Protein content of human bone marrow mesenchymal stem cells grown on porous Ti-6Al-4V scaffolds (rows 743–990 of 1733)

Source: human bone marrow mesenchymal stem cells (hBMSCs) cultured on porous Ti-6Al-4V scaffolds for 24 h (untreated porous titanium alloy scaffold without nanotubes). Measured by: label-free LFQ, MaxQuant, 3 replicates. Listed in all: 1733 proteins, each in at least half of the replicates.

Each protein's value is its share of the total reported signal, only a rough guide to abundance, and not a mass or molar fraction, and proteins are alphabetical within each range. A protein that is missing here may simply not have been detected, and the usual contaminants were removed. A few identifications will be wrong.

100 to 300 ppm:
- AARS1 Alanine--tRNA ligase, cytoplasmic [P49588]
- ABCE1 ATP-binding cassette sub-family E member 1 [P61221]
- ACBD3 Golgi resident protein GCP60 [Q9H3P7]
- ACOT7 Cytosolic acyl coenzyme A thioester hydrolase [O00154]
- ADAM9 Disintegrin and metalloproteinase domain-containing protein 9 [Q13443]
- ADH5 Alcohol dehydrogenase class-3 [P11766]
- ADSS2 Adenylosuccinate synthetase isozyme 2 [P30520]
- AK3 GTP:AMP phosphotransferase AK3, mitochondrial [Q9UIJ7]
- AKR7A2 Aflatoxin B1 aldehyde reductase member 2 [O43488]
- ALDH18A1 Delta-1-pyrroline-5-carboxylate synthase [P54886]
- ALDH1B1 Aldehyde dehydrogenase X, mitochondrial [P30837]
- ALDH9A1 4-trimethylaminobutyraldehyde dehydrogenase [P49189]
- ANXA7 Annexin A7 [P20073]
- AP1S1 AP-1 complex subunit sigma-1A [P61966]
- AP2B1 AP-2 complex subunit beta [P63010]
- AP2M1 AP-2 complex subunit mu [Q96CW1]
- AP3M1 AP-3 complex subunit mu-1 [Q9Y2T2]
- APMAP Adipocyte plasma membrane-associated protein [Q9HDC9]
- ARF5 ADP-ribosylation factor 5 [P84085]
- ARFGAP1 ADP-ribosylation factor GTPase-activating protein 1 [Q8N6T3]
- ARL8A ADP-ribosylation factor-like protein 8A [Q96BM9]
- ASS1 Argininosuccinate synthase [P00966]
- ATAD3A ATPase family AAA domain-containing protein 3A [Q9NVI7]
- ATP1A1/ATP1A3 Sodium/potassium-transporting ATPase subunit alpha-1 [P05023]
- ATP2B1 Plasma membrane calcium-transporting ATPase 1 [P20020]
- ATP6V1A V-type proton ATPase catalytic subunit A [P38606]
- ATP6V1B2 V-type proton ATPase subunit B, brain isoform [P21281]
- ATP6V1G1 V-type proton ATPase subunit G 1 [O75348]
- BASP1 Brain acid soluble protein 1 [P80723]
- BDH2 Dehydrogenase/reductase SDR family member 6 [Q9BUT1]
- BLVRB Flavin reductase (NADPH) [P30043]
- BTF3 Transcription factor BTF3 [P20290]
- CANX Calnexin [P27824]
- CAP2 Adenylyl cyclase-associated protein 2 [P40123]
- CAPN1 Calpain-1 catalytic subunit [P07384]
- CAVIN3 Caveolae-associated protein 3 [Q969G5]
- CCDC124 Coiled-coil domain-containing protein 124 [Q96CT7]
- CD248 Endosialin [Q9HCU0]
- CD44 CD44 antigen [P16070]
- CDC37 Hsp90 co-chaperone Cdc37 [Q16543]
- CDH2 Cadherin-2 [P19022]
- CDK7 Cyclin-dependent kinase 7 [P50613]
- CHCHD2/CHCHD2P9 Coiled-coil-helix-coiled-coil-helix domain-containing protein 2 [Q9Y6H1]
- CHMP5 Charged multivesicular body protein 5 [Q9NZZ3]
- CLIC3 Chloride intracellular channel protein 3 [O95833]
- CLU Clusterin [P10909]
- CNP 2',3'-cyclic-nucleotide 3'-phosphodiesterase [P09543]
- COL5A1 Collagen alpha-1(V) chain [P20908]
- COL6A1 Collagen alpha-1(VI) chain [P12109]
- COL6A3 Collagen alpha-3(VI) chain [P12111]
- COPA Coatomer subunit alpha [P53621]
- COPS4 COP9 signalosome complex subunit 4 [Q9BT78]
- COPS5 COP9 signalosome complex subunit 5 [Q92905]
- COPS6 COP9 signalosome complex subunit 6 [Q7L5N1]
- COPS8 COP9 signalosome complex subunit 8 [Q99627]
- CORO1B Coronin-1B [Q9BR76]
- COX5B Cytochrome c oxidase subunit 5B, mitochondrial [P10606]
- CSNK2A1/CSNK2A3 Casein kinase II subunit alpha [P68400]
- CTSZ Cathepsin Z [Q9UBR2]
- CTTN Src substrate cortactin [Q14247]
- CYRIB CYFIP-related Rac1 interactor B [Q9NUQ9]
- DARS1 Aspartate--tRNA ligase, cytoplasmic [P14868]
- DBI Acyl-CoA-binding protein [P07108]
- DCTD Deoxycytidylate deaminase [P32321]
- DCTN2 Dynactin subunit 2 [Q13561]
- DDRGK1 DDRGK domain-containing protein 1 [Q96HY6]
- DDX19A ATP-dependent RNA helicase DDX19A [Q9NUU7]
- DDX3X/DDX3Y ATP-dependent RNA helicase DDX3X [O00571]
- DHCR7 7-dehydrocholesterol reductase [Q9UBM7]
- DNAJA2 DnaJ homolog subfamily A member 2 [O60884]
- DRG1 Developmentally-regulated GTP-binding protein 1 [Q9Y295]
- DYNC1LI1 Cytoplasmic dynein 1 light intermediate chain 1 [Q9Y6G9]
- DYNC1LI2 Cytoplasmic dynein 1 light intermediate chain 2 [O43237]
- EDIL3 EGF-like repeat and discoidin I-like domain-containing protein 3 [O43854]
- EHD1 EH domain-containing protein 1 [Q9H4M9]
- EIF2S2 Eukaryotic translation initiation factor 2 subunit 2 [P20042]
- EIF3D Eukaryotic translation initiation factor 3 subunit D [O15371]
- EIF3F Eukaryotic translation initiation factor 3 subunit F [O00303]
- EIF3I Eukaryotic translation initiation factor 3 subunit I [Q13347]
- EIF4A2 Eukaryotic initiation factor 4A-II [Q14240]
- EIF4G1 Eukaryotic translation initiation factor 4 gamma 1 [Q04637]
- EIF5B Eukaryotic translation initiation factor 5B [O60841]
- ELOB Elongin-B [Q15370]
- EMD Emerin [P50402]
- EPRS1 Bifunctional glutamate/proline--tRNA ligase [P07814]
- ERLIN2 Erlin-2 [O94905]
- ETF1 Eukaryotic peptide chain release factor subunit 1 [P62495]
- ETHE1 Persulfide dioxygenase ETHE1, mitochondrial [O95571]
- EZR Ezrin [P15311]
- FABP3 Fatty acid-binding protein, heart [P05413]
- FABP5 Fatty acid-binding protein 5 [Q01469]
- FAM114A1 Protein NOXP20 [Q8IWE2]
- FAM98A Protein FAM98A [Q8NCA5]
- FAU Ubiquitin-like FUBI-ribosomal protein eS30 fusion protein [P62861]
- FBLN1 Fibulin-1 [P23142]
- FHL2 Four and a half LIM domains protein 2 [Q14192]
- FUBP1 Far upstream element-binding protein 1 [Q96AE4]
- GALK1 Galactokinase [P51570]
- GALNT2 Polypeptide N-acetylgalactosaminyltransferase 2 [Q10471]
- GBA1 Lysosomal acid glucosylceramidase [P04062]
- GBP1 Guanylate-binding protein 1 [P32455]
- GET3 ATPase GET3 [O43681]
- GFUS GDP-L-fucose synthase [Q13630]
- GIPC1 PDZ domain-containing protein GIPC1 [O14908]
- GLO1 Lactoylglutathione lyase [Q04760]
- GMPPA Mannose-1-phosphate guanylyltransferase regulatory subunit alpha [Q96IJ6]
- GNA11/GNA14 Guanine nucleotide-binding protein subunit alpha-11 [P29992]
- GNA13 Guanine nucleotide-binding protein subunit alpha-13 [Q14344]
- GNG12 Guanine nucleotide-binding protein G(I)/G(S)/G(O) subunit gamma-12 [Q9UBI6]
- GNPDA2 Glucosamine-6-phosphate deaminase 2 [Q8TDQ7]
- GRB2 Growth factor receptor-bound protein 2 [P62993]
- GSR Glutathione reductase, mitochondrial [P00390]
- H1-10 Histone H1.10 [Q92522]
- HAGH Hydroxyacylglutathione hydrolase, mitochondrial [Q16775]
- HARS1 Histidine--tRNA ligase, cytoplasmic [P12081]
- HDGF Hepatoma-derived growth factor [P51858]
- HDLBP Vigilin [Q00341]
- HIBADH 3-hydroxyisobutyrate dehydrogenase, mitochondrial [P31937]
- HINT2 Adenosine 5'-monophosphoramidase HINT2 [Q9BX68]
- HNRNPU Heterogeneous nuclear ribonucleoprotein U [Q00839]
- HSPE1 10 kDa heat shock protein, mitochondrial [P61604]
- HYOU1 Hypoxia up-regulated protein 1 [Q9Y4L1]
- ICAM1 Intercellular adhesion molecule 1 [P05362]
- IGF2BP1 Insulin-like growth factor 2 mRNA-binding protein 1 [Q9NZI8]
- IGF2BP3 Insulin-like growth factor 2 mRNA-binding protein 3 [O00425]
- ILF2 Interleukin enhancer-binding factor 2 [Q12905]
- IMPA1 Inositol monophosphatase 1 [P29218]
- ISOC2 Isochorismatase domain-containing protein 2 [Q96AB3]
- ITM2C Integral membrane protein 2C [Q9NQX7]
- KCTD12 BTB/POZ domain-containing protein KCTD12 [Q96CX2]
- KHDRBS1 KH domain-containing, RNA-binding, signal transduction-associated protein 1 [Q07666]
- KIF5B Kinesin-1 heavy chain [P33176]
- LAMP1 Lysosome-associated membrane glycoprotein 1 [P11279]
- LMAN2 Vesicular integral-membrane protein VIP36 [Q12907]
- LMNB1 Lamin-B1 [P20700]
- LMNB2 Lamin-B2 [Q03252]
- LPXN Leupaxin [O60711]
- LRP1 Prolow-density lipoprotein receptor-related protein 1 [Q07954]
- LYPLA2 Acyl-protein thioesterase 2 [O95372]
- MANF Mesencephalic astrocyte-derived neurotrophic factor [P55145]
- MAP2K1 Dual specificity mitogen-activated protein kinase kinase 1 [Q02750]
- MAP2K2 Dual specificity mitogen-activated protein kinase kinase 2 [P36507]
- MAPK1 Mitogen-activated protein kinase 1 [P28482]
- MAPK3 Mitogen-activated protein kinase 3 [P27361]
- MAT2B Methionine adenosyltransferase 2 subunit beta [Q9NZL9]
- MCTS1 Malignant T-cell-amplified sequence 1 [Q9ULC4]
- MEST Mesoderm-specific transcript homolog protein [Q5EB52]
- MGST3 Glutathione S-transferase 3, mitochondrial [O14880]
- MME Neprilysin [P08473]
- MOB1B/MOB1A MOB kinase activator 1B [Q7L9L4]
- MYH14 Myosin-14 [Q7Z406]
- MYO1C Unconventional myosin-Ic [O00159]
- NAA50 N-alpha-acetyltransferase 50 [Q9GZZ1]
- NAPA Alpha-soluble NSF attachment protein [P54920]
- NDUFA5 NADH dehydrogenase [ubiquinone] 1 alpha subcomplex subunit 5 [Q16718]
- NDUFS1 NADH-ubiquinone oxidoreductase 75 kDa subunit, mitochondrial [P28331]
- NDUFS7 NADH dehydrogenase [ubiquinone] iron-sulfur protein 7, mitochondrial [O75251]
- NEK7/NEK6 Serine/threonine-protein kinase Nek7 [Q8TDX7]
- NIBAN2 Protein Niban 2 [Q96TA1]
- NIT2 Omega-amidase NIT2 [Q9NQR4]
- NPEPPS Puromycin-sensitive aminopeptidase [P55786]
- NRAS/KRAS GTPase NRas [P01111]
- NT5C 5'(3')-deoxyribonucleotidase, cytosolic type [Q8TCD5]
- NXN Nucleoredoxin [Q6DKJ4]
- OTUB1 Ubiquitin thioesterase OTUB1 [Q96FW1]
- OXCT1 Succinyl-CoA:3-ketoacid coenzyme A transferase 1, mitochondrial [P55809]
- PALLD Palladin [Q8WX93]
- PCK2 Phosphoenolpyruvate carboxykinase [GTP], mitochondrial [Q16822]
- PCNA Proliferating cell nuclear antigen [P12004]
- PDCD5 Programmed cell death protein 5 [O14737]
- PDHB Pyruvate dehydrogenase E1 component subunit beta, mitochondrial [P11177]
- PEPD Xaa-Pro dipeptidase [P12955]
- PFDN5 Prefoldin subunit 5 [Q99471]
- PGAM5 Serine/threonine-protein phosphatase PGAM5, mitochondrial [Q96HS1]
- POFUT1 GDP-fucose protein O-fucosyltransferase 1 [Q9H488]
- PPIC Peptidyl-prolyl cis-trans isomerase C [P45877]
- PPP1R7 Protein phosphatase 1 regulatory subunit 7 [Q15435]
- PPP2CA/PPP2CB Serine/threonine-protein phosphatase 2A catalytic subunit alpha isoform [P67775]
- PRAF2 PRA1 family protein 2 [O60831]
- PRKACA cAMP-dependent protein kinase catalytic subunit alpha [P17612]
- PRKAR1A cAMP-dependent protein kinase type I-alpha regulatory subunit [P10644]
- PRPF38A Pre-mRNA-splicing factor 38A [Q8NAV1]
- PSMC4 26S proteasome regulatory subunit 6B [P43686]
- PSMD12 26S proteasome non-ATPase regulatory subunit 12 [O00232]
- PSMD7 26S proteasome non-ATPase regulatory subunit 7 [P51665]
- PSME3 Proteasome activator complex subunit 3 [P61289]
- PSMF1 Proteasome inhibitor PI31 subunit [Q92530]
- PTPN12 Tyrosine-protein phosphatase non-receptor type 12 [Q05209]
- PTRH2 Peptidyl-tRNA hydrolase 2, mitochondrial [Q9Y3E5]
- PTX3 Pentraxin-related protein PTX3 [P26022]
- RAB18 Ras-related protein Rab-18 [Q9NP72]
- RAB3GAP2 Rab3 GTPase-activating protein non-catalytic subunit [Q9H2M9]
- RAB8A Ras-related protein Rab-8A [P61006]
- RARS1 Arginine--tRNA ligase, cytoplasmic [P54136]
- RCN3 Reticulocalbin-3 [Q96D15]
- RDH11 Retinol dehydrogenase 11 [Q8TC12]
- RDX Radixin [P35241]
- RHOC Rho-related GTP-binding protein RhoC [P08134]
- RNPEP Aminopeptidase B [Q9H4A4]
- RPL26L1 Ribosomal protein uL24-like [Q9UNX3]
- RPN2 Dolichyl-diphosphooligosaccharide--protein glycosyltransferase subunit 2 [P04844]
- SARNP SAP domain-containing ribonucleoprotein [P82979]
- SCCPDH Saccharopine dehydrogenase-like oxidoreductase [Q8NBX0]
- SDHA Succinate dehydrogenase [ubiquinone] flavoprotein subunit, mitochondrial [P31040]
- SDHB Succinate dehydrogenase [ubiquinone] iron-sulfur subunit, mitochondrial [P21912]
- SEC31A Protein transport protein Sec31A [O94979]
- SERPINB1 Leukocyte elastase inhibitor [P30740]
- SFXN3 Sideroflexin-3 [Q9BWM7]
- SH3BGRL Adapter SH3BGRL [O75368]
- SLC25A11 Mitochondrial 2-oxoglutarate/malate carrier protein [Q02978]
- SLC2A1 Solute carrier family 2, facilitated glucose transporter member 1 [P11166]
- SNRPE Small nuclear ribonucleoprotein E [P62304]
- SNX1 Sorting nexin-1 [Q13596]
- SNX2 Sorting nexin-2 [O60749]
- SPTAN1 Spectrin alpha chain, non-erythrocytic 1 [Q13813]
- SQOR Sulfide:quinone oxidoreductase, mitochondrial [Q9Y6N5]
- ST13/ST13P5/ST13P4 Hsc70-interacting protein [P50502]
- STAT1 Signal transducer and activator of transcription 1-alpha/beta [P42224]
- STX7 Syntaxin-7 [O15400]
- STXBP1 Syntaxin-binding protein 1 [P61764]
- TARDBP TAR DNA-binding protein 43 [Q13148]
- TARS1 Threonine--tRNA ligase 1, cytoplasmic [P26639]
- TGM2 Protein-glutamine gamma-glutamyltransferase 2 [P21980]
- TIMM44 Mitochondrial import inner membrane translocase subunit TIM44 [O43615]
- TIPRL TIP41-like protein [O75663]
- TMX3 Protein disulfide-isomerase TMX3 [Q96JJ7]
- TOM1 Target of Myb1 membrane trafficking protein [O60784]
- TOMM22 Mitochondrial import receptor subunit TOM22 homolog [Q9NS69]
- TPP1 Tripeptidyl-peptidase 1 [O14773]
- TRAPPC3 Trafficking protein particle complex subunit 3 [O43617]
- TXNL1 Thioredoxin-like protein 1 [O43396]
- TYMP Thymidine phosphorylase [P19971]
- UBE2M NEDD8-conjugating enzyme Ubc12 [P61081]
- UBE2Z Ubiquitin-conjugating enzyme E2 Z [Q9H832]
- UFC1 Ubiquitin-fold modifier-conjugating enzyme 1 [Q9Y3C8]
- USP14 Ubiquitin carboxyl-terminal hydrolase 14 [P54578]
- USP5 Ubiquitin carboxyl-terminal hydrolase 5 [P45974]
- VASN Vasorin [Q6EMK4]
- VPS26A Vacuolar protein sorting-associated protein 26A [O75436]
- VTI1B Vesicle transport through interaction with t-SNAREs homolog 1B [Q9UEU0]
- WDFY1 WD repeat and FYVE domain-containing protein 1 [Q8IWB7]
- YKT6 Synaptobrevin homolog YKT6 [O15498]

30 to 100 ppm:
- CTNNA1 Catenin alpha-1 [P35221]
- LTA4H Leukotriene A-4 hydrolase [P09960]
- PRKAR2A cAMP-dependent protein kinase type II-alpha regulatory subunit [P13861]
- RRAS Ras-related protein R-Ras [P10301]
- SET/SETSIP Protein SET [Q01105]
- SUCLA2 Succinate--CoA ligase [ADP-forming] subunit beta, mitochondrial [Q9P2R7]